== Proteins in extracellular vesicles isolated from human plasma with strong anion-exchange magnetic beads [1-121 of 728] ==

Extracellular vesicles were isolated from 100 µL of pooled plasma from healthy donors using magnetic beads coated with a strong anion-exchange resin. The beads capture the negatively charged vesicle surface, but they can also bind other charged plasma components. The isolates were buffer-exchanged into PBS, digested with trypsin and analysed by label-free data-independent acquisition proteomics.

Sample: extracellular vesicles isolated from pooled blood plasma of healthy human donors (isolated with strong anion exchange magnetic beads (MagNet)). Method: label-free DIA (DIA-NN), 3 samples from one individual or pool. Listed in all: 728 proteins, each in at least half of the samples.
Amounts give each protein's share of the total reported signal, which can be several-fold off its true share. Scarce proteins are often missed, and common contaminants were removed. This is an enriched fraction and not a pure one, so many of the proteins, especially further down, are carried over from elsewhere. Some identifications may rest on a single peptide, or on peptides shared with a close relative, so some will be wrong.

{"Symbol": "ALB", "Protein": "Albumin", "Share (ppm)": 180000}
{"Symbol": "IGHM", "Protein": "Immunoglobulin heavy constant mu", "Share (ppm)": 76000}
{"Symbol": "IGHG2/IGHG1", "Protein": "Immunoglobulin heavy constant gamma 2", "Share (ppm)": 63000}
{"Symbol": "IGKC", "Protein": "Immunoglobulin kappa constant", "Share (ppm)": 39000}
{"Symbol": "APOA1", "Protein": "Apolipoprotein A-I", "Share (ppm)": 28000}
{"Symbol": "APOB", "Protein": "Apolipoprotein B-100", "Share (ppm)": 26000}
{"Symbol": "IGLC6/IGLC2/IGLL5/…", "Protein": "Immunoglobulin lambda constant 6", "Share (ppm)": 25000}
{"Symbol": "HP", "Protein": "Haptoglobin", "Share (ppm)": 24000}
{"Symbol": "APOH", "Protein": "Beta-2-glycoprotein 1", "Share (ppm)": 22000}
{"Symbol": "IGHA1", "Protein": "Immunoglobulin heavy constant alpha 1", "Share (ppm)": 21000}
{"Symbol": "C4BPA", "Protein": "C4b-binding protein alpha chain", "Share (ppm)": 20000}
{"Symbol": "A2M", "Protein": "Alpha-2-macroglobulin", "Share (ppm)": 18000}
{"Symbol": "IGHG3", "Protein": "Immunoglobulin heavy constant gamma 3", "Share (ppm)": 16000}
{"Symbol": "CD5L", "Protein": "CD5 antigen-like", "Share (ppm)": 14000}
{"Symbol": "SERPINA1", "Protein": "Alpha-1-antitrypsin", "Share (ppm)": 14000}
{"Symbol": "FGB", "Protein": "Fibrinogen beta chain", "Share (ppm)": 13000}
{"Symbol": "TF", "Protein": "Serotransferrin", "Share (ppm)": 12000}
{"Symbol": "HPX", "Protein": "Hemopexin", "Share (ppm)": 9800}
{"Symbol": "FGG", "Protein": "Fibrinogen gamma chain", "Share (ppm)": 9300}
{"Symbol": "ORM1", "Protein": "Alpha-1-acid glycoprotein 1", "Share (ppm)": 8600}
{"Symbol": "IGHV3-30-3/IGHV3-74/IGHV3-33/…", "Protein": "Immunoglobulin heavy variable 3-30-3", "Share (ppm)": 8000}
{"Symbol": "SELENBP1", "Protein": "Methanethiol oxidase", "Share (ppm)": 7800}
{"Symbol": "JCHAIN", "Protein": "Immunoglobulin J chain", "Share (ppm)": 7100}
{"Symbol": "FGA", "Protein": "Fibrinogen alpha chain", "Share (ppm)": 6800}
{"Symbol": "IGLC3", "Protein": "Immunoglobulin lambda constant 3", "Share (ppm)": 5700}
{"Symbol": "IGHG4", "Protein": "Immunoglobulin heavy constant gamma 4", "Share (ppm)": 5600}
{"Symbol": "CLTCL1/CLTC", "Protein": "Clathrin heavy chain 2", "Share (ppm)": 5500}
{"Symbol": "C3", "Protein": "Complement C3", "Share (ppm)": 5400}
{"Symbol": "IGKV3-20", "Protein": "Immunoglobulin kappa variable 3-20", "Share (ppm)": 4600}
{"Symbol": "IGKV3-7/IGKV3D-7/IGKV3-15", "Protein": "Probable non-functional immunoglobulin kappa variable 3-7", "Share (ppm)": 4400}
{"Symbol": "C1QC", "Protein": "Complement C1q subcomponent subunit C", "Share (ppm)": 4300}
{"Symbol": "HBB/HBD", "Protein": "Hemoglobin subunit beta", "Share (ppm)": 4100}
{"Symbol": "IGHV3OR16-9", "Protein": "Immunoglobulin heavy variable 3/OR16-9 (non-functional)", "Share (ppm)": 4000}
{"Symbol": "IGHV3-7", "Protein": "Immunoglobulin heavy variable 3-7", "Share (ppm)": 3800}
{"Symbol": "PROS1", "Protein": "Vitamin K-dependent protein S", "Share (ppm)": 3800}
{"Symbol": "IGHV3-72", "Protein": "Immunoglobulin heavy variable 3-72", "Share (ppm)": 3500}
{"Symbol": "IGKV4-1", "Protein": "Immunoglobulin kappa variable 4-1", "Share (ppm)": 3100}
{"Symbol": "IGKV3D-11/IGKV3-11", "Protein": "Immunoglobulin kappa variable 3D-11", "Share (ppm)": 2900}
{"Symbol": "HBA1", "Protein": "Hemoglobin subunit alpha", "Share (ppm)": 2800}
{"Symbol": "IGKV2D-29/IGKV2-29", "Protein": "Immunoglobulin kappa variable 2D-29", "Share (ppm)": 2700}
{"Symbol": "SERPING1", "Protein": "Plasma protease C1 inhibitor", "Share (ppm)": 2700}
{"Symbol": "IGHV1-2/IGHV1-18", "Protein": "Immunoglobulin heavy variable 1-2", "Share (ppm)": 2700}
{"Symbol": "CLU", "Protein": "Clusterin", "Share (ppm)": 2300}
{"Symbol": "HPR", "Protein": "Haptoglobin-related protein", "Share (ppm)": 2300}
{"Symbol": "IGKV2-28/IGKV2D-28", "Protein": "Immunoglobulin kappa variable 2-28", "Share (ppm)": 2200}
{"Symbol": "ORM2", "Protein": "Alpha-1-acid glycoprotein 2", "Share (ppm)": 2100}
{"Symbol": "IGHV4-38-2/IGHV4-39/IGHV4-30-4/…", "Protein": "Immunoglobulin heavy variable 4-38-2", "Share (ppm)": 2000}
{"Symbol": "LGALS3BP", "Protein": "Galectin-3-binding protein", "Share (ppm)": 2000}
{"Symbol": "IGHV1OR15-1", "Protein": "Immunoglobulin heavy variable 1/OR15-1 (non-functional)", "Share (ppm)": 1900}
{"Symbol": "WDR97", "Protein": "WD repeat-containing protein 97", "Share (ppm)": 1900}
{"Symbol": "FBN1", "Protein": "Fibrillin-1", "Share (ppm)": 1900}
{"Symbol": "IGHV1-8/IGHV1-69D/IGHV1-69/…", "Protein": "Immunoglobulin heavy variable 1-8", "Share (ppm)": 1900}
{"Symbol": "C4A/C4B", "Protein": "Complement C4-A", "Share (ppm)": 1800}
{"Symbol": "GC", "Protein": "Vitamin D-binding protein", "Share (ppm)": 1800}
{"Symbol": "IGHV6-1", "Protein": "Immunoglobulin heavy variable 6-1", "Share (ppm)": 1700}
{"Symbol": "CP", "Protein": "Ceruloplasmin", "Share (ppm)": 1700}
{"Symbol": "SERPINC1", "Protein": "Antithrombin-III", "Share (ppm)": 1700}
{"Symbol": "SERPINA3", "Protein": "Alpha-1-antichymotrypsin", "Share (ppm)": 1600}
{"Symbol": "TTR", "Protein": "Transthyretin", "Share (ppm)": 1600}
{"Symbol": "MAPRE2", "Protein": "Microtubule-associated protein RP/EB family member 2", "Share (ppm)": 1600}
{"Symbol": "EMILIN2", "Protein": "EMILIN-2", "Share (ppm)": 1600}
{"Symbol": "VTN", "Protein": "Vitronectin", "Share (ppm)": 1500}
{"Symbol": "C4BPB", "Protein": "C4b-binding protein beta chain", "Share (ppm)": 1500}
{"Symbol": "APOD", "Protein": "Apolipoprotein D", "Share (ppm)": 1400}
{"Symbol": "IGLV2-8", "Protein": "Immunoglobulin lambda variable 2-8", "Share (ppm)": 1400}
{"Symbol": "KNG1", "Protein": "Kininogen-1", "Share (ppm)": 1300}
{"Symbol": "FAM3C", "Protein": "Protein FAM3C", "Share (ppm)": 1300}
{"Symbol": "C1QB", "Protein": "Complement C1q subcomponent subunit B", "Share (ppm)": 1300}
{"Symbol": "TTN", "Protein": "Titin", "Share (ppm)": 1300}
{"Symbol": "APOC3", "Protein": "Apolipoprotein C-III", "Share (ppm)": 1300}
{"Symbol": "DMRT2", "Protein": "Doublesex- and mab-3-related transcription factor 2", "Share (ppm)": 1300}
{"Symbol": "ENPP2", "Protein": "Autotaxin", "Share (ppm)": 1300}
{"Symbol": "A0A0G2JRQ6", "Protein": "Ig-like domain-containing protein", "Share (ppm)": 1200}
{"Symbol": "IGHA2", "Protein": "Immunoglobulin heavy constant alpha 2", "Share (ppm)": 1200}
{"Symbol": "ITIH2", "Protein": "Inter-alpha-trypsin inhibitor heavy chain H2", "Share (ppm)": 1100}
{"Symbol": "IGLV7-46", "Protein": "Immunoglobulin lambda variable 7-46", "Share (ppm)": 1100}
{"Symbol": "AHSG", "Protein": "Alpha-2-HS-glycoprotein", "Share (ppm)": 1100}
{"Symbol": "L1CAM", "Protein": "Neural cell adhesion molecule L1", "Share (ppm)": 1000}
{"Symbol": "CFH", "Protein": "Complement factor H", "Share (ppm)": 960}
{"Symbol": "SVEP1", "Protein": "Sushi, von Willebrand factor type A, EGF and pentraxin domain-containing protein 1", "Share (ppm)": 960}
{"Symbol": "PON1", "Protein": "Serum paraoxonase/arylesterase 1", "Share (ppm)": 960}
{"Symbol": "ROBO4", "Protein": "Roundabout homolog 4", "Share (ppm)": 950}
{"Symbol": "IGLV1-51", "Protein": "Immunoglobulin lambda variable 1-51", "Share (ppm)": 940}
{"Symbol": "H1-0", "Protein": "Histone H1.0", "Share (ppm)": 850}
{"Symbol": "FN1", "Protein": "Fibronectin", "Share (ppm)": 840}
{"Symbol": "A1BG", "Protein": "Alpha-1B-glycoprotein", "Share (ppm)": 830}
{"Symbol": "IGLV3-21", "Protein": "Immunoglobulin lambda variable 3-21", "Share (ppm)": 830}
{"Symbol": "IGLV2-14", "Protein": "Immunoglobulin lambda variable 2-14", "Share (ppm)": 810}
{"Symbol": "IGKV3D-20", "Protein": "Immunoglobulin kappa variable 3D-20", "Share (ppm)": 810}
{"Symbol": "PZP", "Protein": "Pregnancy zone protein", "Share (ppm)": 810}
{"Symbol": "CHL1", "Protein": "Neural cell adhesion molecule L1-like protein", "Share (ppm)": 800}
{"Symbol": "AGT", "Protein": "Angiotensinogen", "Share (ppm)": 790}
{"Symbol": "CFP", "Protein": "Properdin", "Share (ppm)": 780}
{"Symbol": "PKHD1L1", "Protein": "Fibrocystin-L", "Share (ppm)": 750}
{"Symbol": "AMBP", "Protein": "Protein AMBP", "Share (ppm)": 750}
{"Symbol": "CA1", "Protein": "Carbonic anhydrase 1", "Share (ppm)": 740}
{"Symbol": "APOE", "Protein": "Apolipoprotein E", "Share (ppm)": 730}
{"Symbol": "GSN", "Protein": "Gelsolin", "Share (ppm)": 730}
{"Symbol": "SPARC", "Protein": "SPARC", "Share (ppm)": 730}
{"Symbol": "IGHV2-70/IGHV2-70D", "Protein": "Immunoglobulin heavy variable 2-70", "Share (ppm)": 720}
{"Symbol": "SAA4", "Protein": "Serum amyloid A-4 protein", "Share (ppm)": 720}
{"Symbol": "LPA", "Protein": "Apolipoprotein(a)", "Share (ppm)": 710}
{"Symbol": "ITIH4", "Protein": "Inter-alpha-trypsin inhibitor heavy chain H4", "Share (ppm)": 710}
{"Symbol": "IGKV1-5", "Protein": "Immunoglobulin kappa variable 1-5", "Share (ppm)": 710}
{"Symbol": "APOA2", "Protein": "Apolipoprotein A-II", "Share (ppm)": 680}
{"Symbol": "CFB", "Protein": "Complement factor B", "Share (ppm)": 680}
{"Symbol": "IGHV5-51", "Protein": "Immunoglobulin heavy variable 5-51", "Share (ppm)": 680}
{"Symbol": "CTBS", "Protein": "Di-N-acetylchitobiase", "Share (ppm)": 660}
{"Symbol": "LYZ", "Protein": "Lysozyme C", "Share (ppm)": 650}
{"Symbol": "PLG", "Protein": "Plasminogen", "Share (ppm)": 650}
{"Symbol": "AZGP1", "Protein": "Zinc-alpha-2-glycoprotein", "Share (ppm)": 640}
{"Symbol": "AFM", "Protein": "Afamin", "Share (ppm)": 620}
{"Symbol": "CTSZ", "Protein": "Cathepsin Z", "Share (ppm)": 610}
{"Symbol": "C1QA", "Protein": "Complement C1q subcomponent subunit A", "Share (ppm)": 610}
{"Symbol": "IGLV3-25", "Protein": "Immunoglobulin lambda variable 3-25", "Share (ppm)": 600}
{"Symbol": "ARPC5", "Protein": "Actin-related protein 2/3 complex subunit 5", "Share (ppm)": 590}
{"Symbol": "THBS1", "Protein": "Thrombospondin-1", "Share (ppm)": 590}
{"Symbol": "IGHV5-10-1", "Protein": "Immunoglobulin heavy variable 5-10-1", "Share (ppm)": 590}
{"Symbol": "APOM", "Protein": "Apolipoprotein M", "Share (ppm)": 590}
{"Symbol": "IGHV3-64D", "Protein": "Immunoglobulin heavy variable 3-64D", "Share (ppm)": 580}
{"Symbol": "CTSA", "Protein": "Lysosomal protective protein", "Share (ppm)": 580}

Abundant soluble plasma proteins still lead the list: albumin, immunoglobulin chains, apolipoproteins A-I and B-100, haptoglobin, fibrinogen chains and complement factors. This shows that the preparation carries over plasma proteins and lipoprotein particles along with the vesicles. Clathrin heavy chain, which is often associated with vesicles, ranks fairly high, and the haemoglobin chains hint at some red-cell-derived material. Values are each protein's share of the total signal, not absolute amounts, and the three replicates are repeat isolations from a single pool of plasma rather than separate individuals.